## TG O-18:0_20:0_20:1

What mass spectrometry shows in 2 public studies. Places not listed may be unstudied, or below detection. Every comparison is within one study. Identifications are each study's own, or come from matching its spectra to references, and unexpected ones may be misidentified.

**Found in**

  ear skin (Mus musculus); 1 study
  medulla (Mus musculus); 1 study
  olfactory bulb (Mus musculus); 1 study
  pons (Mus musculus); 1 study
  thalamus (Mus musculus); 1 study